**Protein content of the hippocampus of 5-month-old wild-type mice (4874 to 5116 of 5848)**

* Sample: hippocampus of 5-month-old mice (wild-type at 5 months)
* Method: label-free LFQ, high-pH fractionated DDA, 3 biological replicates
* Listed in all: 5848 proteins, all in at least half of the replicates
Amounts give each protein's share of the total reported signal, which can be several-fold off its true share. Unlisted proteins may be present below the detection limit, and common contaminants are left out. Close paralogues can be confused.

4874. Dcaf11, DDB1- and CUL4-associated factor 11  2.2 ppm
4875. Amfr, E3 ubiquitin-protein ligase AMFR  2.2 ppm
4876. Samd4b, Protein Smaug homolog 2  2.2 ppm
4877. Zc3h18, Zinc finger CCCH domain-containing protein 18  2.2 ppm
4878. Ranbp10, Ran-binding protein 10  2.2 ppm, found in 2 of 3
4879. Ica1l, Islet cell autoantigen 1-like protein  2.2 ppm
4880. Phldb1, Pleckstrin homology-like domain family B member 1  2.2 ppm, found in 2 of 3
4881. Hax1, HCLS1-associated protein X-1  2.2 ppm
4882. Lemd2, LEM domain-containing protein 2  2.2 ppm
4883. Trmu, Mitochondrial tRNA-specific 2-thiouridylase 1  2.2 ppm
4884. Pag1, Phosphoprotein associated with glycosphingolipid-enriched microdomains 1  2.2 ppm
4885. Degs1, Sphingolipid delta(4)-desaturase DES1  2.2 ppm
4886. Dffa, DNA fragmentation factor subunit alpha  2.2 ppm
4887. Srpra, Signal recognition particle receptor subunit alpha  2.2 ppm
4888. Ccdc88b, Coiled-coil domain-containing protein 88B  2.2 ppm
4889. Bloc1s1, Biogenesis of lysosome-related organelles complex 1 subunit 1  2.2 ppm
4890. Ankrd44, Serine/threonine-protein phosphatase 6 regulatory ankyrin repeat subunit B  2.2 ppm
4891. Pde8a, High affinity cAMP-specific and IBMX-insensitive 3',5'-cyclic phosphodiesterase 8A  2.2 ppm
4892. Neto1, Neuropilin and tolloid-like protein 1  2.2 ppm
4893. Mrps14, Small ribosomal subunit protein uS14m  2.2 ppm
4894. Bcl7b, B-cell CLL/lymphoma 7 protein family member B  2.2 ppm, found in 2 of 3
4895. Ube2g2, Ubiquitin-conjugating enzyme E2 G2  2.2 ppm
4896. Atr, Serine/threonine-protein kinase ATR  2.2 ppm
4897. Tmem126b, Complex I assembly factor TMEM126B, mitochondrial  2.2 ppm
4898. Ctsf, Cathepsin F  2.1 ppm
4899. Lmf2, Lipase maturation factor 2  2.1 ppm
4900. Serinc3, Serine incorporator 3  2.1 ppm
4901. Nes, Nestin  2.1 ppm
4902. Arap2, Arf-GAP with Rho-GAP domain, ANK repeat and PH domain-containing protein 2  2.1 ppm
4903. Tmem63c, Osmosensitive cation channel TMEM63C  2.1 ppm
4904. Mfap1, Microfibrillar-associated protein 1  2.1 ppm
4905. Podxl, Podocalyxin  2.1 ppm
4906. Tmem87a, Transmembrane protein 87A  2.1 ppm
4907. Tmem106b, Transmembrane protein 106B  2.1 ppm, found in 2 of 3
4908. Alpl, Alkaline phosphatase, tissue-nonspecific isozyme  2.1 ppm
4909. Stambpl1, AMSH-like protease  2.1 ppm, found in 2 of 3
4910. Rps6ka4, Ribosomal protein S6 kinase alpha-4  2.1 ppm
4911. Erbin, Erbin  2.1 ppm
4912. Ubash3b, Ubiquitin-associated and SH3 domain-containing protein B  2.1 ppm
4913. Adck5, Uncharacterized aarF domain-containing protein kinase 5  2.1 ppm
4914. Trp53rka, non-specific serine/threonine protein kinase  2.1 ppm
4915. Abca5, Cholesterol transporter ABCA5  2.1 ppm
4916. Rbfox1, RNA binding protein fox-1 homolog 1  2.1 ppm
4917. Camk2n1, Calcium/calmodulin-dependent protein kinase II inhibitor 1  2.1 ppm, found in 2 of 3
4918. Igtp, Immunity-related GTPase family M protein 3  2.1 ppm, found in 2 of 3
4919. Glb1, Beta-galactosidase  2.1 ppm
4920. Mturn, Maturin  2.1 ppm
4921. Lima1, LIM domain and actin-binding protein 1  2.1 ppm, found in 2 of 3
4922. Asic1, Acid-sensing ion channel 1  2.1 ppm
4923. Trmt61a, tRNA (adenine(58)-N(1))-methyltransferase catalytic subunit TRMT61A  2.1 ppm
4924. Cox15, Heme A synthase COX15  2.1 ppm, found in 2 of 3
4925. Sez6, Seizure protein 6  2.1 ppm
4926. Nkiras1, NF-kappa-B inhibitor-interacting Ras-like protein 1  2.1 ppm
4927. Prpf3, U4/U6 small nuclear ribonucleoprotein Prp3  2.1 ppm
4928. Mto1, 5-taurinomethyluridine-[tRNA] synthase subunit MTO1, mitochondrial  2.1 ppm
4929. Garnl3, GTPase-activating Rap/Ran-GAP domain-like protein 3  2.1 ppm
4930. Rif1, Telomere-associated protein RIF1  2.1 ppm
4931. Micall1, MICAL-like protein 1  2.1 ppm
4932. Cpsf3, Cleavage and polyadenylation specificity factor subunit 3  2.1 ppm
4933. Crhbp, Corticotropin-releasing factor-binding protein  2.1 ppm
4934. Dhps, Deoxyhypusine synthase  2.1 ppm
4935. Cd99l2, CD99 antigen-like protein 2  2.1 ppm
4936. Gpc6, Glypican-6  2.1 ppm
4937. Rps27l, Small ribosomal subunit protein eS27-like  2 ppm, found in 2 of 3
4938. Pds5a, Sister chromatid cohesion protein PDS5 homolog A  2 ppm
4939. Hmgn5, High mobility group nucleosome-binding domain-containing protein 5  2 ppm, found in 2 of 3
4940. Kifc2, Kinesin-like protein KIFC2  2 ppm
4941. Sbf2, Myotubularin-related protein 13  2 ppm
4942. Aatk, Serine/threonine-protein kinase LMTK1  2 ppm
4943. Fgfr1, Fibroblast growth factor receptor 1  2 ppm, found in 2 of 3
4944. Slc49a4, Solute carrier family 49 member 4  2 ppm
4945. Pelp1, Proline-, glutamic acid- and leucine-rich protein 1  2 ppm
4946. Grm8, Metabotropic glutamate receptor 8  2 ppm, found in 2 of 3
4947. 1600014C10Rik, Protein C19orf12 homolog  2 ppm, found in 2 of 3
4948. Stam2, Signal transducing adapter molecule 2  2 ppm
4949. Rrm2b, Ribonucleoside-diphosphate reductase subunit M2 B  2 ppm
4950. Klc4, Kinesin light chain 4  2 ppm
4951. Bud31, Protein BUD31 homolog  2 ppm
4952. Gvin1, Interferon-induced very large GTPase 1  2 ppm, found in 2 of 3
4953. Cog8, Conserved oligomeric Golgi complex subunit 8  2 ppm, found in 2 of 3
4954. Ly6c1/Ly6c2, Lymphocyte antigen 6C1  2 ppm, found in 2 of 3
4955. Cyp2j9, unspecific monooxygenase  2 ppm
4956. Itga1, Integrin alpha-1  2 ppm
4957. Inpp5b, Type II inositol 1,4,5-trisphosphate 5-phosphatase  2 ppm, found in 2 of 3
4958. Des, Desmin  2 ppm
4959. Pom121, Nuclear envelope pore membrane protein POM 121  2 ppm, found in 2 of 3
4960. Coq8b, Atypical kinase COQ8B, mitochondrial  2 ppm
4961. Pnck, Calcium/calmodulin-dependent protein kinase type 1B  2 ppm
4962. Kctd10, BTB/POZ domain-containing adapter for CUL3-mediated RhoA degradation protein 3  2 ppm, found in 2 of 3
4963. Lsm3, U6 snRNA-associated Sm-like protein LSm3  2 ppm
4964. Bacc1, BPTF-associated chromatin complex component 1  2 ppm
4965. Rragb, Ras-related GTP-binding protein B  2 ppm
4966. Vamp4, Vesicle-associated membrane protein 4  2 ppm, found in 2 of 3
4967. Supt6h, Transcription elongation factor SPT6  2 ppm
4968. Sdad1, Protein SDA1 homolog  2 ppm, found in 2 of 3
4969. Ulk3, Serine/threonine-protein kinase ULK3  2 ppm
4970. Plxnb3, Plexin-B3  2 ppm, found in 2 of 3
4971. Rnf34, E3 ubiquitin-protein ligase RNF34  2 ppm
4972. Aagab, Alpha- and gamma-adaptin-binding protein p34  2 ppm, found in 2 of 3
4973. Aldh16a1, Aldehyde dehydrogenase family 16 member A1  2 ppm, found in 2 of 3
4974. Abcc4, ATP-binding cassette sub-family C member 4  2 ppm
4975. Asphd1, Aspartate beta-hydroxylase domain-containing protein 1  2 ppm
4976. Cdk11b, Cyclin-dependent kinase 11B  2 ppm
4977. Arih2, E3 ubiquitin-protein ligase ARIH2  2 ppm
4978. Mrpl50, Large ribosomal subunit protein mL50  2 ppm, found in 2 of 3
4979. Alg1, Chitobiosyldiphosphodolichol beta-mannosyltransferase  2 ppm
4980. Zc3h14, Zinc finger CCCH domain-containing protein 14  2 ppm
4981. Srp9, Signal recognition particle 9 kDa protein  2 ppm
4982. Upf3b, UPF3 regulator of nonsense transcripts homolog B (yeast)  2 ppm, found in 2 of 3
4983. Tbc1d22a, TBC1 domain family member 22A  1.9 ppm
4984. Scaf8, SR-related and CTD-associated factor 8  1.9 ppm
4985. Golga5, Golgin subfamily A member 5  1.9 ppm
4986. Fam50a, Protein FAM50A  1.9 ppm
4987. Zng1, Zinc-regulated GTPase metalloprotein activator 1  1.9 ppm, found in 2 of 3
4988. Adgrg1, Adhesion G-protein coupled receptor G1  1.9 ppm, found in 2 of 3
4989. Plppr1, Phospholipid phosphatase-related protein type 1  1.9 ppm
4990. Ngdn, Neuroguidin  1.9 ppm, found in 2 of 3
4991. Steap3, Metalloreductase STEAP3  1.9 ppm
4992. Hmbs, Porphobilinogen deaminase  1.9 ppm
4993. Fam98c, Family with sequence similarity 98, member C  1.9 ppm, found in 2 of 3
4994. Alg5, Dolichyl-phosphate beta-glucosyltransferase  1.9 ppm
4995. Chrm3, Muscarinic acetylcholine receptor M3  1.9 ppm
4996. Coa6, Cytochrome c oxidase assembly factor 6 homolog  1.9 ppm, found in 2 of 3
4997. Clcn7, H(+)/Cl(-) exchange transporter 7  1.9 ppm, found in 2 of 3
4998. Dennd11, DENN domain-containing protein 11  1.9 ppm, found in 2 of 3
4999. Nup188, Nucleoporin NUP188  1.9 ppm
5000. Etnk1, Ethanolamine kinase 1  1.9 ppm
5001. Lyrm7, Complex III assembly factor LYRM7  1.9 ppm
5002. Map3k7, Mitogen-activated protein kinase kinase kinase 7  1.9 ppm
5003. Rtn4rl1, Reticulon-4 receptor-like 1  1.9 ppm, found in 2 of 3
5004. Tha1, L-threonine aldolase  1.9 ppm
5005. Golim4, Golgi integral membrane protein 4  1.9 ppm, found in 2 of 3
5006. Zdhhc20, Palmitoyltransferase ZDHHC20  1.9 ppm
5007. Mrpl17, Large ribosomal subunit protein bL17m  1.9 ppm
5008. Doc2a, Double C2-like domain-containing protein alpha  1.9 ppm
5009. Pcbp4, Poly(rC)-binding protein 4  1.9 ppm
5010. Tenm1, Teneurin-1  1.9 ppm
5011. Ebna1bp2, Probable rRNA-processing protein EBP2  1.9 ppm
5012. Nyap2, Neuronal tyrosine-phosphorylated phosphoinositide-3-kinase adapter 2  1.9 ppm
5013. Tut4, Terminal uridylyltransferase 4  1.9 ppm
5014. Ppp1r14c, Protein phosphatase 1 regulatory subunit 14C  1.9 ppm
5015. Prcp, Lysosomal Pro-X carboxypeptidase  1.9 ppm, found in 2 of 3
5016. Mrc1, Macrophage mannose receptor 1  1.9 ppm, found in 2 of 3
5017. Mcrip1, Mapk-regulated corepressor-interacting protein 1  1.9 ppm, found in 2 of 3
5018. Pex3, Peroxisomal biogenesis factor 3  1.9 ppm
5019. Zbtb8os, Protein archease  1.9 ppm, found in 2 of 3
5020. Rpap1, RNA polymerase II-associated protein 1  1.9 ppm, found in 2 of 3
5021. Fgf13, Fibroblast growth factor 13  1.9 ppm, found in 2 of 3
5022. Arpp21, cAMP-regulated phosphoprotein 21  1.9 ppm, found in 2 of 3
5023. Fdft1, Squalene synthase  1.9 ppm, found in 2 of 3
5024. Fastkd2, FAST kinase domain-containing protein 2, mitochondrial  1.9 ppm
5025. Ythdf2, YTH domain-containing family protein 2  1.9 ppm, found in 2 of 3
5026. Dapk3, Death-associated protein kinase 3  1.9 ppm
5027. Rab33a, Ras-related protein Rab-33A  1.8 ppm, found in 2 of 3
5028. Cdk7, Cyclin-dependent kinase 7  1.8 ppm
5029. Frs2, Fibroblast growth factor receptor substrate 2  1.8 ppm
5030. Tmem181a, Transmembrane protein 181A  1.8 ppm
5031. Ikbkg, NF-kappa-B essential modulator  1.8 ppm, found in 2 of 3
5032. Plxdc2, Plexin domain-containing protein 2  1.8 ppm
5033. Tmed5, Transmembrane emp24 domain-containing protein 5  1.8 ppm, found in 2 of 3
5034. Gpr162, Probable G-protein coupled receptor 162  1.8 ppm
5035. Nop9, Nucleolar protein 9  1.8 ppm
5036. Cd2bp2, CD2 antigen cytoplasmic tail-binding protein 2  1.8 ppm
5037. Wars2, Tryptophan--tRNA ligase, mitochondrial  1.8 ppm
5038. Yrdc, Threonylcarbamoyl-AMP synthase  1.8 ppm
5039. Ggact, Gamma-glutamylaminecyclotransferase  1.8 ppm
5040. Pdlim4, PDZ and LIM domain protein 4  1.8 ppm
5041. Pbxip1, Pre-B-cell leukemia transcription factor-interacting protein 1  1.8 ppm
5042. Msi1, RNA-binding protein Musashi homolog 1  1.8 ppm
5043. Trpm3, Transient receptor potential cation channel subfamily M member 3  1.8 ppm
5044. Cutc, Copper homeostasis protein cutC homolog  1.8 ppm
5045. Slc25a15, Mitochondrial ornithine transporter 1  1.8 ppm
5046. Faim, Fas apoptotic inhibitory molecule 1  1.8 ppm
5047. Cpsf1, Cleavage and polyadenylation specificity factor subunit 1  1.8 ppm
5048. Magt1, Dolichyl-diphosphooligosaccharide--protein glycosyltransferase subunit MAGT1  1.8 ppm, found in 2 of 3
5049. Rps6kc1, Ribosomal protein S6 kinase delta-1  1.8 ppm
5050. Dnajb14, DnaJ homolog subfamily B member 14  1.8 ppm
5051. Cnst, Consortin  1.8 ppm, found in 2 of 3
5052. Sdf2, Stromal cell-derived factor 2  1.8 ppm, found in 2 of 3
5053. Rnaseh2b, Ribonuclease H2 subunit B  1.8 ppm
5054. Mettl13, eEF1A lysine and N-terminal methyltransferase  1.8 ppm
5055. Mon1b, Vacuolar fusion protein MON1 homolog B  1.8 ppm
5056. Mrpl18, Large ribosomal subunit protein uL18m  1.8 ppm, found in 2 of 3
5057. Pcnx3, Pecanex-like protein 3  1.8 ppm
5058. Efnb2, Ephrin-B2  1.8 ppm
5059. Rasa2, Ras GTPase-activating protein 2  1.8 ppm
5060. Hacd2, Very-long-chain (3R)-3-hydroxyacyl-CoA dehydratase 2  1.8 ppm, found in 2 of 3
5061. Cbx1, Chromobox protein homolog 1  1.8 ppm
5062. Col6a1, Collagen alpha-1(VI) chain  1.8 ppm, found in 2 of 3
5063. Vangl2, Vang-like protein 2  1.8 ppm
5064. Ndc1, Nucleoporin NDC1  1.8 ppm
5065. Mrpl48, Large ribosomal subunit protein mL48  1.8 ppm
5066. Dennd1a, DENN domain-containing protein 1A  1.8 ppm
5067. Dennd4b, DENN domain-containing protein 4B  1.8 ppm
5068. Pir, Pirin  1.8 ppm
5069. Ap4e1, AP-4 complex subunit epsilon-1  1.8 ppm
5070. Q9D7E4, UPF0449 protein C19orf25 homolog  1.8 ppm
5071. Cert1, Ceramide transfer protein  1.8 ppm
5072. Mrps24, Small ribosomal subunit protein uS3m  1.8 ppm
5073. Slc25a24, Mitochondrial adenyl nucleotide antiporter SLC25A24  1.8 ppm
5074. Nup43, Nucleoporin Nup43  1.8 ppm
5075. Setd1a, Histone-lysine N-methyltransferase SETD1A  1.8 ppm
5076. Flrt3, Leucine-rich repeat transmembrane protein FLRT3  1.8 ppm
5077. Pold2, DNA polymerase delta subunit 2  1.8 ppm, found in 2 of 3
5078. Cybc1, Cytochrome b-245 chaperone 1  1.7 ppm, found in 2 of 3
5079. Lyn, Tyrosine-protein kinase Lyn  1.7 ppm
5080. Sun1, SUN domain-containing protein 1  1.7 ppm
5081. Aatf, Protein AATF  1.7 ppm
5082. Nufip2, FMR1-interacting protein NUFIP2  1.7 ppm
5083. Rbbp6, E3 ubiquitin-protein ligase RBBP6  1.7 ppm
5084. Bptf, Bromodomain PHD finger transcription factor  1.7 ppm, found in 2 of 3
5085. Fam131a, Protein FAM131A  1.7 ppm, found in 2 of 3
5086. Thg1l, Probable tRNA(His) guanylyltransferase  1.7 ppm
5087. Bcl11a, BCL11 transcription factor A  1.7 ppm
5088. Slc6a15, Sodium-dependent neutral amino acid transporter B(0)AT2  1.7 ppm
5089. Pin4, Peptidyl-prolyl cis-trans isomerase NIMA-interacting 4  1.7 ppm, found in 2 of 3
5090. C4b, Complement C4-B  1.7 ppm
5091. Galnt17, Polypeptide N-acetylgalactosaminyltransferase 17  1.7 ppm
5092. Usp35, Ubiquitin carboxyl-terminal hydrolase  1.7 ppm
5093. Eppk1, Epiplakin  1.7 ppm, found in 2 of 3
5094. Golt1b, Vesicle transport protein GOT1B  1.7 ppm
5095. Cuedc1, CUE domain-containing protein 1  1.7 ppm, found in 2 of 3
5096. Camta2, Calmodulin-binding transcription activator 2  1.7 ppm, found in 2 of 3
5097. Ddx24, ATP-dependent RNA helicase DDX24  1.7 ppm
5098. Tbl1xr1, F-box-like/WD repeat-containing protein TBL1XR1  1.7 ppm
5099. Tmem120a, Transmembrane protein 120A  1.7 ppm, found in 2 of 3
5100. Tprkb, EKC/KEOPS complex subunit Tprkb  1.7 ppm
5101. Carmil3, Capping protein, Arp2/3 and myosin-I linker protein 3  1.7 ppm
5102. Eml6, Echinoderm microtubule-associated protein-like 6  1.7 ppm, found in 2 of 3
5103. Abcb6, ATP-binding cassette sub-family B member 6  1.7 ppm
5104. Slc7a1, High affinity cationic amino acid transporter 1  1.7 ppm
5105. Hars2, Histidine--tRNA ligase, mitochondrial  1.7 ppm
5106. Nme7, Nucleoside diphosphate kinase homolog 7  1.7 ppm
5107. Tspan14, Tetraspanin-14  1.7 ppm
5108. Scrg1, Scrapie-responsive protein 1  1.7 ppm
5109. Ston2, Stonin-2  1.7 ppm, found in 2 of 3
5110. Podxl2, Podocalyxin-like protein 2  1.7 ppm
5111. Bmpr1a, Bone morphogenetic protein receptor type-1A  1.7 ppm
5112. Qtrt1, Queuine tRNA-ribosyltransferase catalytic subunit 1  1.6 ppm, found in 2 of 3
5113. Qrich1, Transcriptional regulator QRICH1  1.6 ppm, found in 2 of 3
5114. Mrpl20, Large ribosomal subunit protein bL20m  1.6 ppm, found in 2 of 3
5115. Mkln1, Muskelin  1.6 ppm, found in 2 of 3
5116. Yipf5, Protein YIPF5  1.6 ppm